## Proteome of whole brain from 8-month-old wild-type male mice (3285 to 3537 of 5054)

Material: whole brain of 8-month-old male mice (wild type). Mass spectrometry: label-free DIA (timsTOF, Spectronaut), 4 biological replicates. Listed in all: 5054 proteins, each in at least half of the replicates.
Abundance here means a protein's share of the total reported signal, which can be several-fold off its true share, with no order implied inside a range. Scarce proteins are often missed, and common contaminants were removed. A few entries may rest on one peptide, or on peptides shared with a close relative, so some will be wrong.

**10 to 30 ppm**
- 2310061I04Rik [B8JJ66]
- 2410002F23Rik [Q3TE80]
- Abcb10 [Q9JI39]
- Abhd17b [Q7M759]
- Acot2 [Q9QYR9]
- Adcy2 [Q80TL1]
- Adgrl2 [A0A0G2JDF4]
- Akt1s1 [Q9D1F4]
- Aldh1a2 [Q62148]
- Ankrd28 [Q505D1]
- Ap1s1 [P61967]
- Apba1 [B2RUJ5]
- Apool [Q78IK4]
- Araf [P04627]
- Arl1 [P61211]
- Arl2 [Q9D0J4]
- Armcx3 [Q8BHS6]
- As3mt [Q91WU5]
- Atg16l1 [Q8C0J2]
- Baiap3 [Q80TT2]
- Bcar1 [Q61140]
- Bckdk [O55028]
- Bicd2 [Q921C5]
- Borcs5 [Q9D920]
- Brinp1 [Q920P3]
- C2cd5 [Q7TPS5]
- Cald1 [E9QA16]
- Cbl [P22682]
- Ccdc127 [Q3TC33]
- Ccdc51 [Q3URS9]
- Ccdc90b [Q8C3X2]
- Cda [P56389]
- Cdc16 [Q8R349]
- Cdh10 [P70408]
- Cdk17 [Q8K0D0]
- Cdk18 [Q04899]
- Cdkn1b [P46414]
- Cep76 [Q0VEJ0]
- Cfap418 [Q3UJP5]
- Cfdp1 [O88271]
- Chmp5 [Q9D7S9]
- Chmp6 [P0C0A3]
- Chmp7 [Q8R1T1]
- Ciao1 [Q99KN2]
- Clic6 [Q8BHB9]
- Clstn3 [Q99JH7]
- Cmtr1 [Q9DBC3]
- Cntnap4 [Q99P47]
- Cog7 [Q3UM29]
- Coq3 [Q8BMS4]
- Coq7 [P97478]
- Cpeb2 [E9Q969]
- Csad [Q9DBE0]
- Ctsf [Q9R013]
- Cyth3 [O08967]
- D2hgdh [Q8CIM3]
- Dcaf11 [Q91VU6]
- Ddhd1 [F8WIJ5]
- Dguok [Q9QX60]
- Dnaja4 [Q9JMC3]
- Dock10 [Q8BZN6]
- Dtx3 [Q80V91]
- Egfr [Q01279]
- Enpp2 [Q9R1E6]
- Ephb2 [P54763]
- F3 [P20352]
- Fam241b [Q9D882]
- Fam91a1 [Q3UVG3]
- Fgf12 [P61329]
- Fhit [O89106]
- Fntb [Q8K2I1]
- Fxr2 [Q6P5B5]
- Gcg [P55095]
- Gfpt1 [P47856]
- Gid8 [Q9D7M1]
- Gm21992 [F7BGR7]
- Gmds [Q8K0C9]
- Gna12 [P27600]
- Gng13 [Q9JMF3]
- Gnpda2 [Q9CRC9]
- Golga2 [Q921M4]
- Gpcpd1 [Q8C0L9]
- Gpr162 [Q3UN16]
- Gprc5b [Q923Z0]
- Gpt2 [Q8BGT5]
- Grid1 [Q61627]
- Grn [P28798]
- Hace1 [Q3U0D9]
- Hccs [P53702]
- Hcn1 [O88704]
- Hdac4 [Q6NZM9]
- Hdac6 [Q9Z2V5]
- Hddc3 [Q9D114]
- Hexa [P29416]
- Htra1 [Q9R118]
- Iah1 [Q9DB29]
- Ildr2 [B5TVM2]
- Ilkap [Q8R0F6]
- Ilvbl [Q8BU33]
- Ipcef1 [Q5DU31]
- Itga7 [Q61738]
- Itih5 [Q8BJD1]
- Kank4 [Q6P9J5]
- Kcna6 [Q61923]
- Kcnq2 [A0A0G2JFQ2]
- Kctd8 [Q50H33]
- Kif1b [Q60575]
- Kif3b [Q61771]
- Kras [P32883]
- Lactb2 [Q99KR3]
- Lama4 [P97927]
- Lars2 [Q8VDC0]
- Lclat1 [Q3UN02]
- Letmd1 [Q924L1]
- Lpcat4 [Q6NVG1]
- Lsm8 [Q6ZWM4]
- Lyplal1 [Q3UFF7]
- Lzts3 [A2AHG0]
- Macrod2 [Q3UYG8]
- Marchf5 [Q3KNM2]
- Mars2 [Q499X9]
- Mcam [Q8R2Y2]
- Mcrip1 [Q3UGS4]
- Mia2 [E9PY90]
- Mrpl13 [Q9D1P0]
- Mrpl43 [Q99N89]
- Mta2 [Q9R190]
- Myadm [O35682]
- Mycbp [Q9EQS3]
- Myo1c [Q9WTI7]
- Naa10 [Q9QY36]
- Naa35 [Q6PHQ8]
- Ndufaf1 [Q9CWX2]
- Nhlrc2 [Q8BZW8]
- Nme3 [Q9WV85]
- Nova2 [A0A1W2P872]
- Nrbp1 [Q99J45]
- Nsdhl [Q9R1J0]
- Nudcd1 [Q6PIP5]
- Nudt16l1 [Q8VHN8]
- Nudt5 [Q9JKX6]
- Nup210 [Q9QY81]
- Nup214 [Q80U93]
- Nup62 [Q63850]
- Ogfod1 [Q3U0K8]
- Palmd [Q9JHU2]
- Parva [Q9EPC1]
- Pcbd2 [A0A0R4J1R7]
- Pcyt1b [Q811Q9]
- Pdcd4 [Q61823]
- Pde12 [Q3TIU4]
- Penk [P22005]
- Phldb1 [Q6PDH0]
- Pir [Q9D711]
- Pitpnm3 [Q3UHE1]
- Plaat3 [Q8R3U1]
- Plekha6 [Q7TQG1]
- Plxna2 [P70207]
- Poldip2 [Q91VA6]
- Ppih [A2BGI8]
- Ppp1r12b [Q8BG95]
- Prps2 [Q9CS42]
- Prr36 [E9PV26]
- Prrc2a [Q7TSC1]
- Psd2 [Q6P1I6]
- Psme2 [P97372]
- Psme3 [P61290]
- Psmf1 [Q8BHL8]
- Ptprt [Q99M80]
- Q8VE95 (UPF0598 protein C8orf82 homolog)
- Rab15 [Q8K386]
- Rab33a [P97950]
- Rdh11 [Q9QYF1]
- Rgs7bp [Q8BQP9]
- Rgs8 [Q8BXT1]
- Rims2 [Q9EQZ7]
- Rmdn1 [Q9DCV4]
- Rnf20 [Q5DTM8]
- Rp2 [Q9EPK2]
- Rps24 [P62849]
- Rundc3a [O08576]
- Sart1 [Q9Z315]
- Sbds [P70122]
- Scg3 [P47867]
- Scn8a [A0A0J9YUW5]
- Sdcbp [O08992]
- Serpinb1b [Q8VHP7]
- Serpinc1 [P32261]
- Serpine2 [Q07235]
- Serpinh1 [P19324]
- Shisa6 [Q3UH99]
- Shoc2 [O88520]
- Shtn1 [Q8K2Q9]
- Skic3 [F8VPK0]
- Slc22a23 [Q3UHH2]
- Slc30a1 [Q60738]
- Slitrk1 [Q810C1]
- Smarcd1 [Q61466]
- Snapin [Q9Z266]
- Snrpd1 [P62315]
- Snrpe [P62305]
- Spcs2 [Q9CYN2]
- Specc1l [Q2KN98]
- Sphkap [Q6NSW3]
- Spire1 [A0A5H1ZRL1]
- Spock1 [Q6DIC9]
- Spred1 [Q924S8]
- Srsf11 [E9Q6E5]
- Stk11 [Q9WTK7]
- Strbp [Q91WM1]
- Stt3b [Q3TDQ1]
- Sumo1 [P63166]
- Surf1 [P09925]
- Susd2 [Q9DBX3]
- Svop [Q8BFT9]
- Tax1bp1 [Q3UKC1]
- Tbc1d13 [Q8R3D1]
- Tbc1d5 [Q80XQ2]
- Tbc1d9b [Q5SVR0]
- Tbce [Q8CIV8]
- Thnsl2 [Q80W22]
- Tmcc1 [Q69ZZ6]
- Tmem121b [Q99MX7]
- Tmem14c [Q9CQN6]
- Tmem163 [Q8C996]
- Tmem201 [A2A8U2]
- Trappc13 [Q3TIR1]
- Trappc6b [Q9D289]
- Trmt112 [Q9DCG9]
- Trpm3 [J9SQF3]
- Ttc38 [A3KMP2]
- Ttc9 [Q3V038]
- Ttpal [Q9D3D0]
- U2af1l4 [Q8BGJ9]
- Ubash3b [Q8BGG7]
- Ube2v1 [Q9CZY3]
- Ubr1 [O70481]
- Ufsp2 [Q99K23]
- Uprt [B1AVZ0]
- Uqcc1 [Q9CWU6]
- Usp19 [Q3UJD6]
- Usp32 [F8VPZ3]
- Vma22 [Q8VE99]
- Wdfy1 [E9Q4P1]
- Wdr41 [Q3UDP0]
- Wdr45 [Q91VM3]
- Wwox [Q91WL8]
- Yme1l1 [O88967]
- Zmpste24 [Q80W54]
- Znf207 [Q9JMD0]
- Znf326 [O88291]
- Zpr1 [Q62384]
- Zzef1 [A0A140LJ04]